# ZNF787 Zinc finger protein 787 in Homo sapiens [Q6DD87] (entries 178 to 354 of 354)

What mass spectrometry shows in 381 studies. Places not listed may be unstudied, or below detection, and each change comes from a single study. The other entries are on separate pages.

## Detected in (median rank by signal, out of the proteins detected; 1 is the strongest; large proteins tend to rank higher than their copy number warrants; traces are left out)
• NB4 cells | rank 3800 of 6000 (1 study)
• A549 cells | rank 4200 of 7300 (14 studies, middle half 3300 to 4400)
• MAST109 cells | rank 4600 of 8700 (1 study)
• OECM-1 cells | rank 4000 of 6700 (1 study)
• AC16 cells | rank 4000 of 6500 (2 studies, 3800 to 4100)
• LNCaP AI cells | rank 4100 of 6700 (1 study)
• iPSC-derived neurons | rank 4400 of 8100 (3 studies, 2300 to 5400)
• U2OS cells | rank 4300 of 7600 (5 studies, 3900 to 5800)
• AMO-1 cells | rank 3600 of 5300 (1 study)
• Mast97 cells | rank 4600 of 8700 (1 study)
• OCI-AML5 cells | rank 3800 of 5900 (1 study)
• HT-1080 cells | rank 4000 of 6400 (2 studies, 2500 to 5500)
• RS4;11 cells | rank 3800 of 5800 (1 study)
• hepatocytes | rank 3600 of 5200 (1 study)
• medulloblastoma | rank 4400 of 7700 (2 studies, 4200 to 4600)
• lung | rank 5000 of 9800 (2 studies, 4500 to 5400)
• JeKo-1 cells | rank 3700 of 5500 (1 study)
• Calu-3 cells | rank 4400 of 7400 (2 studies, 3800 to 4900)
• MCF7 cells | rank 4600 of 8100 (6 studies, 3000 to 5800)
• prostate cancer organoids | rank 4300 of 7100 (1 study)
• VL-17A cells | rank 4000 of 6100 (1 study)
• GP2d cells | rank 4200 of 6700 (1 study)
• iPSC-derived myoblasts | rank 3900 of 5700 (1 study)
• OVCAR-3 cells | rank 4800 of 8700 (2 studies, 3600 to 5900)
• urothelial cells (Homo sapiens with BK polyomavirus) | rank 4400 of 7500 (1 study)
• MFM223 and MDA-MB-231 cells | rank 4300 of 6900 (1 study)
• KM12SM cells | rank 4200 of 6700 (1 study)
• gastric cancer cell lines | rank 4500 of 7500 (1 study)
• SEM cells | rank 4600 of 8100 (1 study)
• melanoma cells | rank 4500 of 7400 (1 study)
• A375R cells | rank 3900 of 5600 (1 study)
• EA.hy926 cells | rank 4600 of 7900 (2 studies, 3800 to 5400)
• stem cell-derived cerebral organoids | rank 3900 of 5600 (1 study)
• ME-1 cells | rank 4000 of 5800 (1 study)
• fibroblasts | rank 4600 of 7600 (1 study)
• Calu-3 cells (Homo sapiens with Severe acute respiratory syndrome coronavirus 2) | rank 4500 of 7500 (2 studies, 3900 to 5200)
• RPMI-8226 cells | rank 4100 of 6200 (2 studies, 3300 to 4900)
• H441 cells | rank 4600 of 7600 (1 study)
• pericytes (Homo sapiens with Human immunodeficiency virus 1 with Severe acute respiratory syndrome coronavirus 2) | rank 4200 of 6500 (1 study)
• ARPE-19 cells | rank 4800 of 8300 (1 study)
• MOLT-4 cells | rank 4100 of 6100 (1 study)
• pericytes (Homo sapiens with Severe acute respiratory syndrome coronavirus 2) | rank 4200 of 6500 (1 study)
• MDA-MB-231 cells | rank 4400 of 6900 (8 studies, middle half 2600 to 5000)
• peripheral blood mononuclear cells | rank 4200 of 6500 (2 studies, 4100 to 4300)
• colorectal tumor | rank 5300 of 10000 (1 study)
• HaCaT cells (Homo sapiens with Human alphaherpesvirus 1) | rank 4300 of 6600 (1 study)
• RCC4 cells | rank 4300 of 6300 (1 study)
• ovarian clear cell carcinoma cells | rank 4200 of 6100 (1 study)
• MCF10A cells | rank 4300 of 6300 (1 study)
• adrenal gland | rank 4300 of 6300 (1 study)
• prostate cancer cells | rank 5300 of 9600 (1 study)
• bone marrow mesenchymal stem cells | rank 4500 of 7100 (1 study)
• mammary xenograft tumor (Homo sapiens with Mus musculus) | rank 4900 of 8100 (1 study)
• A549 cells (Homo sapiens with Simian adenovirus Y25 with Severe acute respiratory syndrome coronavirus 2) | rank 4300 of 6400 (1 study)
• articular chondrocytes | rank 4600 of 7200 (1 study)
• renal proximal tubular epithelial cells (Homo sapiens with BK polyomavirus) | rank 4700 of 7500 (1 study)
• SH-SY5Y cells | rank 4700 of 7500 (9 studies, middle half 3200 to 5000)
• OPM-2 cells | rank 4900 of 8100 (1 study)
• cultured cancer cells | rank 5000 of 8300 (1 study)
• glioma stem cells | rank 5100 of 8500 (2 studies, 4100 to 6000)
• renal proximal tubular epithelial cells | rank 4800 of 7500 (1 study)
• AsPC-1 cells | rank 4500 of 6700 (1 study)
• K029A cells | rank 4500 of 6600 (1 study)
• A549-hACE2 cells (Homo sapiens with Severe acute respiratory syndrome coronavirus 2) | rank 4500 of 6700 (1 study)
• NCI-H929 cells | rank 5100 of 8500 (1 study)
• DLD-1 cells | rank 5400 of 9300 (2 studies)
• colon organoids | rank 4900 of 7500 (1 study)
• HaCaT cells | rank 5400 of 9000 (2 studies, 4100 to 6600)
• 1BR3-hTERT cells | rank 4900 of 7400 (1 study)
• A549-hACE2 cells | rank 4600 of 6700 (1 study)
• MEL202 R625G-DEG cells | rank 5100 of 7900 (1 study)
• iPSC-derived neural cells | rank 5200 of 8300 (1 study)
• urothelial cells | rank 5000 of 7500 (1 study)
• osteoblasts | rank 4900 of 7100 (1 study)
• LP-1 cells | rank 5300 of 8100 (1 study)
• NALM-6 cells | rank 5400 of 8100 (1 study)
• head and neck squamous cell carcinoma tumor | rank 5700 of 9200 (1 study)
• Jurkat cells | rank 5200 of 7700 (5 studies, 740 to 5500)
• KBM-7 cells | rank 5300 of 7500 (1 study)
• SW1463 cells | rank 5700 of 8600 (1 study)
• kidney tubular epithelial cells | rank 6000 of 9200 (1 study)
• HEK293 Flp-In cells | rank 5800 of 8400 (1 study)
• embryoid bodies | rank 6200 of 9000 (1 study)

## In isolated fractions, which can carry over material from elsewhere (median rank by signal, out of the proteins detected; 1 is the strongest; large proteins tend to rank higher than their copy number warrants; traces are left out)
• kidney organoids, cellular fraction | rank 1200 of 4100 (1 study)

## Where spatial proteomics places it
• nucleus | U2OS cells, NCI-H1568 cells, NCI-H1975 cells, NCI-H2009 cells, NCI-H727 cells, Flp-In 293 cells, HEK293 cells, iNeurons
• high-density nucleosol, including ribosome | HCC827 cells, MCF7 cells, NCI-H322 cells, U251 cells

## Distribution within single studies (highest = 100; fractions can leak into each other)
• haematopoietic and lymphoid cancer cell lines 100, autonomic ganglia cancer cell lines 74, stomach cancer cell lines 64, ovary cancer cell lines 59, down to bone cancer cell lines 31
• HCC70 cells 100, HCC1569 cells 78, HCC1187 cells 74, BT-549 cells 70, down to HCC1954 cells 52
• CAL-51 cells 100, HCC1419 cells 87, BT-20 cells 85, MDA-MB-157 cells 80, down to T47D cells 47
• MV4-11 cells 100, HEL92.1.7 cells 85, EOL-1 cells 81, THP-1 cells 80, down to KG-1 cells 30
• MHH-CALL-4 cells 100, COG-LL-402h cells 96, 380 cells 84, P30-OHKUBO cells 83, down to COG-LL-332h cells 39
• HuH-1 cells 100, HepG2 cells 100, Hep3B cells 91, HLE cells 89, down to SNU-387 cells 8
• K562 cells 100, SK-MEL-147 cells 91, BLM cells 89, LPS141 cells 57, down to Jurkat cells 37
• fractions of neural stem cells: nucleus 100, whole 24, cytosol 11

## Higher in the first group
• PRDX6 knockdown vs control siRNA — human A549 lung carcinoma cells — 1.7-fold (n=3)
• cysteine vs untreated — human cultured cells — 1.6-fold (n=3)
• FLAG-UPF3A overexpression vs wild type — human HEK293 cells — quantified only in UPF3A overexpression (n=4)
• hypoxia (1% O2, 1 week) vs normoxia (21% O2) — human HEK293 wild-type cells — 2.1-fold (n=3)
• cysteine-free medium vs complete medium (24 h) — human HEK293T cells — 1.6-fold (n=4)
• narciclasine (24 h) vs DMSO — human HMC3 microglial cells — 2.1-fold (n=3)
• 25 µM mitragynine (24 h) vs DMSO vehicle — human HT-29 colorectal adenocarcinoma cells — 1.6-fold (n=5)
• iPSC 201B7 vs parental dermal fibroblasts — human induced pluripotent stem cells 201B7 vs human dermal fibroblasts HDF1388 in culture — 3.8-fold (n=3)
• hepatocellular carcinoma tumor vs adjacent non-tumor tissue — liver tissue from patients with hepatocellular carcinoma — 2.1-fold (n=124)
• signet ring carcinoma cells vs non-cancerous epithelial cells — laser-microdissected cells from formalin-fixed prostate tissue of a patient with signet ring cell carcinoma — 2.1-fold (n=3)
• FB23-2 (8 µM, 24 h) vs DMSO — patient-derived SU-DIPGXIII diffuse midline glioma cells — 1.6-fold (n=3)

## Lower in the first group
• 6 Gy irradiation (48 h) vs untreated, in PBRM1 knockout cells — human 1BR3-hTERT immortalized fibroblasts — 1.6-fold (n=2)
• actinomycin D + nutlin-3a vs untreated — human A549 lung carcinoma cells (lysate) — quantified only in control (n=3)
• bleomycin (60 ug/mL, 72 h) vs DMSO control — human A549 lung adenocarcinoma cells — 2-fold (n=5)
• 4 Gy ionizing radiation vs unirradiated, both PRDX6 knockdown — human A549 lung carcinoma cells — 3.5-fold (n=3)
• EBV infection (4 days) vs uninfected — primary B cells isolated from human peripheral blood and cultured — 2.3-fold (n=3)
• EBV infection (7 days) vs uninfected — primary B cells isolated from human peripheral blood and cultured — 2.5-fold (n=3)
• EBV infection (14 days) vs uninfected — primary B cells isolated from human peripheral blood and cultured — 2.7-fold (n=3)
• EBV infection (28 days) vs uninfected — primary B cells isolated from human peripheral blood and cultured — 1.8-fold (n=3)
• cortical organoids (IDMA medium) vs undifferentiated iPSCs — 10-week cortical organoids differentiated from human induced pluripotent stem cells vs human induced pluripotent stem cells (UCLiOO017-A-1 line) — 3.8-fold (n=3)
• cortical organoids (BrainPhys medium) vs undifferentiated iPSCs — 10-week cortical organoids differentiated from human induced pluripotent stem cells vs human induced pluripotent stem cells (UCLiOO017-A-1 line) — 6.5-fold (n=3)
• 5 µM FRB44 vs untreated — patient-derived GNS166 glioma stem cells cultured as adherent neural stem cell cultures — 2.4-fold (n=4)
• 5 µM FRB56 vs untreated — patient-derived GNS166 glioma stem cells cultured as adherent neural stem cell cultures — 2.5-fold (n=4)
• alternative oxidase expression vs none, in COX6B1 knockout cells — human HEK293 cells — 2.2-fold (n=3, technical repeats)
• replicative senescent vs proliferative, both ATP-supplemented — NP-40-soluble fraction of human IMR90 lung fibroblasts — 1.5-fold (n=4)
• replicative senescent vs proliferative — total lysate of human IMR90 lung fibroblasts — 1.5-fold (n=4)
• replicative senescence vs proliferative cells — human IMR90 lung fibroblasts — 1.5-fold (n=4)
• induced hepatocytes vs iPSCs, both control — induced hepatocytes differentiated from human iPSCs in culture vs human induced pluripotent stem cells — 2.1-fold (n=5)
• Ngn2-induced neurons (18 days) vs hiPSCs — human hiPSC-derived Ngn2-induced neurons vs human hiPSCs — 1.5-fold (n=2)
• day 14 of neuronal induction vs undifferentiated iPSCs — human iPSC-derived cells carrying doxycycline-inducible NGN2, cultured feeder-free — 1.5-fold (n=3)
• day 60 vs day 5 of maturation, cTnC D65A mutant — human iPSC-derived cardiomyocytes — quantified only in D65A day 5 (n=3)
• day 17 of differentiation vs day 0 — human induced pluripotent stem cells differentiated into keratinocytes in culture — 1.6-fold (n=5)
• day 14 of neuronal differentiation vs undifferentiated iPSCs — human KOLF2.1J iPSCs differentiated into neurons in culture — 1.6-fold (n=5)
• day 21 of neuronal differentiation vs undifferentiated iPSCs — human KOLF2.1J iPSCs differentiated into neurons in culture — 2.3-fold (n=5)
• day 5 vs day 3 of doxycycline-induced NGN3 differentiation — human NGN3-inducible iPSC-derived neurons (NGN3m line) differentiated in culture — 1.9-fold (n=3)
• day 7 of differentiation vs day 0 iPSCs — human Ff-I01 iPSCs differentiated into hepatocyte-like cells in 2D culture — 1.6-fold (n=3)
• day 9 of differentiation vs day 0 iPSCs — human Ff-I01 iPSCs differentiated into hepatocyte-like cells in 2D culture — 1.8-fold (n=3)
• day 13 of differentiation vs day 0 iPSCs — human Ff-I01 iPSCs differentiated into hepatocyte-like cells in 2D culture — 1.9-fold (n=3)
• day 17 of differentiation vs day 0 iPSCs — human Ff-I01 iPSCs differentiated into hepatocyte-like cells in 2D culture — 2.9-fold (n=2)
• day 21 of differentiation vs day 0 iPSCs — human Ff-I01 iPSCs differentiated into hepatocyte-like cells in 2D culture — 2.3-fold (n=3)
• ATP6V1E1 knockdown vs non-targeting control — lysosomes isolated by Lyso-IP from human K562 CRISPRi cells (total lysosomal extract) — 2.3-fold (n=3)
• 10 nM R1881 vs ethanol vehicle — human LNCaP cells grown in charcoal-stripped serum medium — 1.6-fold (n=3)
• palbociclib (7 days) vs DMSO, in serum-containing medium — human MDA-MB-231 breast cancer cells — 2.3-fold (n=2)
• palbociclib (7 days) vs DMSO, serum-free medium for the last 24 h — human MDA-MB-231 breast cancer cells — 2.3-fold (n=3)
• radioresistant vs parental (radiosensitive) — human MDA-MB-231 triple-negative breast cancer cells — 2-fold (n=3)
• IGF1 supplementation vs none, day 3 of differentiation — primary human myotubes differentiated in culture from skeletal muscle myoblasts in serum-free medium — 2.8-fold (n=4)
• IGF1 supplementation vs none, day 9 of differentiation — primary human myotubes differentiated in culture from skeletal muscle myoblasts in serum-free medium — 4.4-fold (n=4)
• day 10 vs day 1 of differentiation, without IGF1 — primary human myotubes differentiated in culture from skeletal muscle myoblasts in serum-free medium — 3.3-fold (n=4)
• day 10 vs day 1 of differentiation, with IGF1 — primary human myotubes differentiated in culture from skeletal muscle myoblasts in serum-free medium — 7.4-fold (n=4)
• day 18 vs day 0 of neuronal induction, 2D culture — human ReNcell neural stem cells differentiated into neurons — 1.7-fold (n=2)
• day 8 vs day 0 of neuronal induction, 3D culture — human ReNcell neural stem cells differentiated into neurons — 1.9-fold (n=2)
• day 18 vs day 0 of neuronal induction, 3D culture — human ReNcell neural stem cells differentiated into neurons — 4.1-fold (n=2)
• palbociclib 6 days vs 2 days — human RPE1 cells arrested in G1 with palbociclib — 1.3-fold (n=3)
• palbociclib alone (enlarged) vs palbociclib plus Torin1 for 6 days — human RPE1 cells arrested in G1 with palbociclib — 1.6-fold (n=3)
• 500 nM decitabine vs untreated — human SKOV3-IP1 ovarian cancer cells — 1.9-fold (n=3)
• Semliki Forest virus infection vs mock — human THP-1 cells — 1.9-fold (n=4)
• TBXT-inhibiting DARPin D4 vs control DARPin E3_5, both with non-targeting sgRNA — human UM-Chor1 chordoma cells expressing Cas9 — 1.6-fold (n=3)

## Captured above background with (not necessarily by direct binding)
• anti-SND1 pull-down vs IgG, uninfected cells — co-immunoprecipitations from human A549-ACE2 cells — 2.5-fold (n=2)
• anti-SND1 pull-down vs IgG, SARS-CoV-2 infected cells — co-immunoprecipitations from human A549-ACE2 cells — 3.3-fold (n=2)
• HDAC1-FLAG pull-down vs control pull-down — anti-FLAG pull-downs from human HAP1 cells — 2.1-fold (n=3)
• G73,74A FUBI-eS30-StHA pull-down vs HASt-GFP pull-down — StrepTactin pull-downs from human HEK293 Flp-In T-REx cells — quantified only in G73,74A mutant (n=3)
• EYA4-APEX vs cytosolic APEX — APEX proximity-labelling streptavidin pull-downs from human HEK293 cells expressing mu-opioid receptor — 17-fold (n=3)
• FLAG-SCRIB pull-down vs control pull-down — anti-FLAG pull-downs from human HEK293T cells — 280-fold (n=9)
• MBD3-3xFLAG pull-down vs untagged control pull-down — anti-FLAG pull-downs from nuclear extract of human induced pluripotent stem cells — 3.7-fold (n=3)
• wild-type FUS-eGFP pull-down vs untargeted control pull-down — anti-GFP pull-downs from human iPSC-derived neurons — quantified only in FUS WT (n=3)
• P525L FUS-eGFP pull-down vs untargeted control pull-down — anti-GFP pull-downs from human iPSC-derived neurons — quantified only in FUS P525L (n=3)
• ERα-Flag BAR without doxycycline vs with doxycycline (ERα-Flag silenced) — anti-Flag BAR pull-downs from human MCF7-Tet-Off cells with inducible ERα-Flag — 3.9-fold (n=3)
• C/EBPα p42-BirA vs BirA alone — neutravidin pull-downs of biotinylated proteins from human NB4 cells expressing BirA ligase — 3.2-fold (n=8)
• C/EBPα p30-BirA vs BirA alone — neutravidin pull-downs of biotinylated proteins from human NB4 cells expressing BirA ligase — 3.1-fold (n=4)
• BCOR pull-down vs IgG control — anti-BCOR and control IgG immunoprecipitates from low-passage human retinoblastoma cell lines — 22-fold (n=3)

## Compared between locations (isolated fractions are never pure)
• nuclear fraction vs cytoplasmic fraction — Homo sapiens HEK293F cells — 1.8-fold higher (n=4)
• HepG2 cells vs PH5CH hepatocytes — Homo sapiens — 2.7-fold higher (n=3)
• HLE cells vs PH5CH hepatocytes — Homo sapiens — 2.1-fold higher (n=3)
• CD44-negative GLAST-negative oligodendrocyte-like cells vs CD44-positive GLAST-positive astrocyte-like cells — sorted cells of the IDH1-mutant astrocytoma-derived line LGG275 after growth factor withdrawal — 1.6-fold higher (n=3)
• nucleus vs whole cell input — human neural stem cells — 4-fold higher (n=4)
• nucleus vs cytosol — human neural stem cells — 7.6-fold higher (n=4)
• hSYN1::dTomato+ neurons vs SOX2::EGFP+ progenitors at day 60 — Homo sapiens — 1.4-fold lower (n=3)

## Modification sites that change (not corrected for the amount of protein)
• S173 phosphorylation (Q6DD87): 30 min anti-IgM stimulation vs unstimulated, both with DMSO solvent — human BL-2 Burkitt lymphoma cells — 2.4-fold lower (n=2)
• S46 phosphorylation (Q6DD87): cisplatin for 24 h vs untreated, V5-CT45 cells — human OVCAR5 ovarian cancer cells — 2.4-fold higher (n=4)
• S50 phosphorylation (Q6DD87): 10% serum (10 min) vs untreated — human ML-1 cells — 1.7-fold lower (n=4)
• T89 phosphorylation (Q6DD87): 30 min anti-IgM stimulation vs unstimulated, both with DMSO solvent — human BL-2 Burkitt lymphoma cells — 6-fold lower (n=2)
• T89 phosphorylation (Q6DD87): vvDD-IL2 vaccinia virus infection vs mock — human PANC-1 pancreatic carcinoma cells — 3.3-fold lower (n=4)
• T89 phosphorylation (Q6DD87): LB-100 (4 µM, 12 h) vs untreated — human SW-480 colorectal adenocarcinoma cells — 3.7-fold higher (n=4)